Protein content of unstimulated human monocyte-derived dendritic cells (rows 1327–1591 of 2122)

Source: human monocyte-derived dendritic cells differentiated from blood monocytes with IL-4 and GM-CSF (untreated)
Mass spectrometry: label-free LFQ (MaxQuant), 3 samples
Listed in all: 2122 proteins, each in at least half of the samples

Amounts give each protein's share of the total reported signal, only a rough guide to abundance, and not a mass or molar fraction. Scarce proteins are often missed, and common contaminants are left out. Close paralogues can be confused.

Gene name,Protein name,Share (ppm)
TFRC,Transferrin receptor protein 1,50
STIM1,Stromal interaction molecule 1,50
SRP14,Signal recognition particle 14 kDa protein,50
ADSS2/ADSS1,Adenylosuccinate synthetase isozyme 2,49
PSMD5,26S proteasome non-ATPase regulatory subunit 5,49
PARVG,Gamma-parvin,49
METAP1,Methionine aminopeptidase 1,49
ISYNA1,Inositol-3-phosphate synthase 1,49
HCFC1,Host cell factor 1,49
UBR4,E3 ubiquitin-protein ligase UBR4,49
SCAMP3,Secretory carrier-associated membrane protein 3,48
TBC1D5,TBC1 domain family member 5,48
ATP6V1D,V-type proton ATPase subunit D,48
SEC11A/SEC11B,Signal peptidase complex catalytic subunit SEC11A,48
NDUFA5,NADH dehydrogenase [ubiquinone] 1 alpha subcomplex subunit 5,48
SEC61B,Protein transport protein Sec61 subunit beta,47
MAPK14,Mitogen-activated protein kinase 14,47
CYBB/NOX1,NADPH oxidase 2,47
U2AF1/U2AF1L4,Splicing factor U2AF 35 kDa subunit,47
UBE2I,SUMO-conjugating enzyme UBC9,47
PTPN1,Tyrosine-protein phosphatase non-receptor type 1,47
EIF3J,Eukaryotic translation initiation factor 3 subunit J,47
HSD17B12,Very-long-chain 3-oxoacyl-CoA reductase,47
AGFG1,Arf-GAP domain and FG repeat-containing protein 1,47
ABCF1,ATP-binding cassette sub-family F member 1,47
GFPT1/GFPT2,Glutamine--fructose-6-phosphate aminotransferase [isomerizing] 1,47
ATP6V0D1,V-type proton ATPase subunit d 1,47
ZNF207,BUB3-interacting and GLEBS motif-containing protein ZNF207,47
SNX12,Sorting nexin-12,47
EMD,Emerin,46
KPNA4,Importin subunit alpha-3,46
ABHD10,"Palmitoyl-protein thioesterase ABHD10, mitochondrial",46
ACP1,Low molecular weight phosphotyrosine protein phosphatase,46
PDCD6,Programmed cell death protein 6,46
SGPL1,Sphingosine-1-phosphate lyase 1,46
MPDU1,Mannose-P-dolichol utilization defect 1 protein,46
PDLIM1,PDZ and LIM domain protein 1,45
FARSB,Phenylalanine--tRNA ligase beta subunit,45
RAB11FIP1,Rab11 family-interacting protein 1,45
CDK5RAP3,CDK5 regulatory subunit-associated protein 3,45
WASHC2A,WASH complex subunit 2A,45
API5,Apoptosis inhibitor 5,45
TAP1,Antigen peptide transporter 1,45
PLD3,5'-3' exonuclease PLD3,45
RGS10,Regulator of G-protein signaling 10,45
VAC14,Protein VAC14 homolog,45
EIF5B,Eukaryotic translation initiation factor 5B,45
PIK3R1/PIK3R2,Phosphatidylinositol 3-kinase regulatory subunit alpha,45
FUBP3,Far upstream element-binding protein 3,45
OSBP,Oxysterol-binding protein 1,45
KYNU,Kynureninase,45
SRRT,Serrate RNA effector molecule homolog,45
PKN1,Serine/threonine-protein kinase N1,45
TM9SF3,Transmembrane 9 superfamily member 3,44
GSTT1,Glutathione S-transferase theta-1,44
NMI,N-myc-interactor,44
PML,Protein PML,44
PITPNA,Phosphatidylinositol transfer protein alpha isoform,44
FKBP3,Peptidyl-prolyl cis-trans isomerase FKBP3,44
UCHL3,Ubiquitin carboxyl-terminal hydrolase isozyme L3,43
HNRNPH3,Heterogeneous nuclear ribonucleoprotein H3,43
PCNA,Proliferating cell nuclear antigen,43
SRSF6,Serine/arginine-rich splicing factor 6,43
USP14,Ubiquitin carboxyl-terminal hydrolase 14,43
RABGAP1/RABGAP1L,Rab GTPase-activating protein 1,43
NAIP,Baculoviral IAP repeat-containing protein 1,43
UBE2D3/UBE2D2/UBE2D4/…,Ubiquitin-conjugating enzyme E2 D3,43
RP2,Protein XRP2,43
ADISSP,Adipose-secreted signaling protein,43
PPP3CA/PPP3CB/PPP3CC,Protein phosphatase 3 catalytic subunit alpha,43
CTNNA1/CTNNA2,Catenin alpha-1,43
SRSF11,Serine/arginine-rich splicing factor 11,42
TMX3,Protein disulfide-isomerase TMX3,42
PLAUR,Urokinase plasminogen activator surface receptor,42
PPP1R9B,Neurabin-2,42
SPAG9/MAPK8IP3,C-Jun-amino-terminal kinase-interacting protein 4,42
NAA15/NAA16,"N-alpha-acetyltransferase 15, NatA auxiliary subunit",42
PPM1A,Protein phosphatase 1A,42
NDUFV2,"NADH dehydrogenase [ubiquinone] flavoprotein 2, mitochondrial",42
AZU1,Azurocidin,42
GRPEL1,"GrpE protein homolog 1, mitochondrial",42
ACAP2/ACAP3,"Arf-GAP with coiled-coil, ANK repeat and PH domain-containing protein 2",42
RAB4B,Ras-related protein Rab-4B,42
IPO7,Importin-7,42
SMC3,Structural maintenance of chromosomes protein 3,42
UCHL5,Ubiquitin carboxyl-terminal hydrolase isozyme L5,42
CPOX,"Oxygen-dependent coproporphyrinogen-III oxidase, mitochondrial",41
SRSF9,Serine/arginine-rich splicing factor 9,41
TXNRD2,"Thioredoxin reductase 2, mitochondrial",41
FNBP1,Formin-binding protein 1,41
PLXNB2/PLXNC1,Plexin-B2,41
NEK9/MACROH2A2,Serine/threonine-protein kinase Nek9,41
TRAP1,"Heat shock protein 75 kDa, mitochondrial",41
BCAT2,"Branched-chain-amino-acid aminotransferase, mitochondrial",41
CSF1R/KIT,Macrophage colony-stimulating factor 1 receptor,41
LY75/CD302,Lymphocyte antigen 75,41
RPL23,Large ribosomal subunit protein uL14,41
LIMK1,LIM domain kinase 1,41
VPS26B,Vacuolar protein sorting-associated protein 26B,41
SCPEP1,Retinoid-inducible serine carboxypeptidase,41
IKBKG,NF-kappa-B essential modulator,40
SKP1,S-phase kinase-associated protein 1,40
XRN2,5'-3' exoribonuclease 2,40
MYCBP,c-Myc-binding protein,40
ACBD3,Golgi resident protein GCP60,40
EIF4E,Eukaryotic translation initiation factor 4E,40
NRP1,Neuropilin-1,40
DERA,Deoxyribose-phosphate aldolase,40
LRRC8C,Volume-regulated anion channel subunit LRRC8C,40
PFAS,Phosphoribosylformylglycinamidine synthase,40
COPS2,COP9 signalosome complex subunit 2,40
RAD50,DNA repair protein RAD50,40
TYROBP,TYRO protein tyrosine kinase-binding protein,40
PYM1,Partner of Y14 and mago,40
PHF5A,PHD finger-like domain-containing protein 5A,40
EHBP1L1,EH domain-binding protein 1-like protein 1,39
GORASP2,Golgi reassembly-stacking protein 2,39
PSMD9,26S proteasome non-ATPase regulatory subunit 9,39
APOL2,Apolipoprotein L2,39
PPID,Peptidyl-prolyl cis-trans isomerase D,39
PCNP,PEST proteolytic signal-containing nuclear protein,39
CPSF7,Cleavage and polyadenylation specificity factor subunit 7,39
CISD1,CDGSH iron-sulfur domain-containing protein 1,39
NDUFA9,"NADH dehydrogenase [ubiquinone] 1 alpha subcomplex subunit 9, mitochondrial",39
STX4,Syntaxin-4,39
TOMM22,Mitochondrial import receptor subunit TOM22 homolog,38
COPS6,COP9 signalosome complex subunit 6,38
NT5C2,Cytosolic purine 5'-nucleotidase,38
SRPRA,Signal recognition particle receptor subunit alpha,38
TAOK3,Serine/threonine-protein kinase TAO3,38
NDUFB9,NADH dehydrogenase [ubiquinone] 1 beta subcomplex subunit 9,38
U2SURP,U2 snRNP-associated SURP motif-containing protein,38
ARHGAP30,Rho GTPase-activating protein 30,38
PSMD8,26S proteasome non-ATPase regulatory subunit 8,38
PLAA,Phospholipase A-2-activating protein,38
UFC1,Ubiquitin-fold modifier-conjugating enzyme 1,38
LAMP2,Lysosome-associated membrane glycoprotein 2,38
NUB1,NEDD8 ultimate buster 1,38
TOM1,Target of Myb1 membrane trafficking protein,37
PIN1/PIN1P1,Peptidyl-prolyl cis-trans isomerase NIMA-interacting 1,37
NFKB1,Nuclear factor NF-kappa-B p105 subunit,37
ARAP1,"Arf-GAP with Rho-GAP domain, ANK repeat and PH domain-containing protein 1",37
LRPAP1,Alpha-2-macroglobulin receptor-associated protein,37
EIF2B1,Translation initiation factor eIF2B subunit alpha,37
SART3,"Spliceosome associated factor 3, U4/U6 recycling protein",37
USP15,Ubiquitin carboxyl-terminal hydrolase 15,37
PDS5B,Sister chromatid cohesion protein PDS5 homolog B,37
PSMB6,Proteasome subunit beta type-6,37
TRAFD1,TRAF-type zinc finger domain-containing protein 1,37
PDCD10,Programmed cell death protein 10,37
ARF6,ADP-ribosylation factor 6,37
VPS11,Vacuolar protein sorting-associated protein 11 homolog,37
CSNK2B,Casein kinase II subunit beta,37
WDR5,WD repeat-containing protein 5,37
FYB1,FYN-binding protein 1,37
LRRC47,Leucine-rich repeat-containing protein 47,36
ERLIN2,Erlin-2,36
PTBP3,Polypyrimidine tract-binding protein 3,36
BAG6,Large proline-rich protein BAG6,36
TST,Thiosulfate sulfurtransferase,36
LSM2,U6 snRNA-associated Sm-like protein LSm2,36
WASHC5,WASH complex subunit 5,36
GNG10,Guanine nucleotide-binding protein G(I)/G(S)/G(O) subunit gamma-10,36
DDX42,ATP-dependent RNA helicase DDX42,36
GPX4,Phospholipid hydroperoxide glutathione peroxidase GPX4,36
PPP1CB,Serine/threonine-protein phosphatase PP1-beta catalytic subunit,36
RO60,RNA-binding protein RO60,35
TCEA1/TCEA2,Transcription elongation factor A protein 1,35
GMPR2,GMP reductase 2,35
GPS1,COP9 signalosome complex subunit 1,35
NUP50,Nuclear pore complex protein Nup50,35
CYBC1,Cytochrome b-245 chaperone 1,35
ATP6V0A1,V-type proton ATPase 116 kDa subunit a 1,35
WDR82,WD repeat-containing protein 82,35
MT-ATP8,ATP synthase F(0) complex subunit 8,35
CRYBG1,Beta/gamma crystallin domain-containing protein 1,35
ACSL1,Long-chain-fatty-acid--CoA ligase 1,35
PAK1,Serine/threonine-protein kinase PAK 1,35
GIMAP4/GIMAP6,GTPase IMAP family member 4,35
IMPA1,Inositol monophosphatase 1,35
RANBP3,Ran-binding protein 3,35
VAMP7,Vesicle-associated membrane protein 7,35
VAPB,Vesicle-associated membrane protein-associated protein B/C,35
HEBP2,Heme-binding protein 2,35
HIBADH,"3-hydroxyisobutyrate dehydrogenase, mitochondrial",35
MAPKAPK3,MAP kinase-activated protein kinase 3,35
QKI,KH domain-containing RNA-binding protein QKI,35
SNRPA1,U2 small nuclear ribonucleoprotein A',34
ROCK1,Rho-associated protein kinase 1,34
RAB32/RAB29/RAB38,Ras-related protein Rab-32,34
CARM1,Histone-arginine methyltransferase CARM1,34
BRK1,Protein BRICK1,34
AFG3L2,Mitochondrial inner membrane m-AAA protease component AFG3L2,34
SERPINB10,Serpin B10,34
ZC3H13,Zinc finger CCCH domain-containing protein 13,34
UPP1,Uridine phosphorylase 1,34
DCXR,L-xylulose reductase,34
ADRM1,Proteasomal ubiquitin receptor ADRM1,34
ZMPSTE24,CAAX prenyl protease 1 homolog,33
MCTS1,Malignant T-cell-amplified sequence 1,33
RAP2B/RAP2A,Ras-related protein Rap-2b,33
MRPL12,Large ribosomal subunit protein bL12m,33
SGTA,Small glutamine-rich tetratricopeptide repeat-containing protein alpha,33
FGD3,"FYVE, RhoGEF and PH domain-containing protein 3",33
CCAR1,Cell division cycle and apoptosis regulator protein 1,33
PLPBP,Pyridoxal phosphate homeostasis protein,33
PRPF40A,Pre-mRNA-processing factor 40 homolog A,33
DNAJB1,DnaJ homolog subfamily B member 1,33
STRN,Striatin,33
TAF15,TATA-binding protein-associated factor 2N,33
BST1,ADP-ribosyl cyclase/cyclic ADP-ribose hydrolase 2,33
UBE2M,NEDD8-conjugating enzyme Ubc12,33
TCERG1,Transcription elongation regulator 1,32
UNC13D,Protein unc-13 homolog D,32
CMTM6,CKLF-like MARVEL transmembrane domain-containing protein 6,32
ACO1,Cytoplasmic aconitate hydratase,32
PSPC1,Paraspeckle component 1,32
SSR4,Translocon-associated protein subunit delta,32
EDC4,Enhancer of mRNA-decapping protein 4,32
NDUFA13,NADH dehydrogenase [ubiquinone] 1 alpha subcomplex subunit 13,32
DKC1,H/ACA ribonucleoprotein complex subunit DKC1,32
NDUFA10,"NADH dehydrogenase [ubiquinone] 1 alpha subcomplex subunit 10, mitochondrial",31
PPIL3,Peptidyl-prolyl cis-trans isomerase-like 3,31
HMGN1,Non-histone chromosomal protein HMG-14,31
STT3B,Dolichyl-diphosphooligosaccharide--protein glycosyltransferase subunit STT3B,31
RBM39/RBM23,RNA-binding protein 39,31
PDLIM2,PDZ and LIM domain protein 2,31
DHRS4/DHRS4L2,Dehydrogenase/reductase SDR family member 4,31
DDX46,Probable ATP-dependent RNA helicase DDX46,31
SAMM50,Sorting and assembly machinery component 50 homolog,31
SRP9,Signal recognition particle 9 kDa protein,31
XPO7,Exportin-7,31
NDUFV1,"NADH dehydrogenase [ubiquinone] flavoprotein 1, mitochondrial",31
TIMM13,Mitochondrial import inner membrane translocase subunit Tim13,31
EMC1,ER membrane protein complex subunit 1,31
DCPS,m7GpppX diphosphatase,31
UBXN4,UBX domain-containing protein 4,30
ABHD12,Lysophosphatidylserine lipase ABHD12,30
SRRM1,Serine/arginine repetitive matrix protein 1,30
PNPO,Pyridoxine-5'-phosphate oxidase,30
SRP68,Signal recognition particle subunit SRP68,30
ARFGEF1,Brefeldin A-inhibited guanine nucleotide-exchange protein 1,30
NUBP1,Cytosolic Fe-S cluster assembly factor NUBP1,30
COX17,Cytochrome c oxidase copper chaperone,30
UFL1,E3 UFM1-protein ligase 1,30
DDI2,Protein DDI1 homolog 2,30
RDH11,Retinol dehydrogenase 11,30
SMU1,WD40 repeat-containing protein SMU1,30
POLR2B,DNA-directed RNA polymerase II subunit RPB2,30
PFDN6,Prefoldin subunit 6,30
SNAP29,Synaptosomal-associated protein 29,30
PDS5A,Sister chromatid cohesion protein PDS5 homolog A,30
QDPR,Dihydropteridine reductase,29
PPIH,Peptidyl-prolyl cis-trans isomerase H,29
BTF3,Transcription factor BTF3,29
SNRPC,U1 small nuclear ribonucleoprotein C,29
CTPS1,CTP synthase 1,29
COPS3,COP9 signalosome complex subunit 3,29
SEL1L,Protein sel-1 homolog 1,29
TFG,Protein TFG,29
PPP2R2A/PPP2R2C/PPP2R2B,Serine/threonine-protein phosphatase 2A 55 kDa regulatory subunit B alpha isoform,29
MTAP,S-methyl-5'-thioadenosine phosphorylase,29
HGS,Hepatocyte growth factor-regulated tyrosine kinase substrate,29
NAA10/NAA11,N-alpha-acetyltransferase 10,28
DLAT,"Dihydrolipoyllysine-residue acetyltransferase component of pyruvate dehydrogenase complex, mitochondrial",28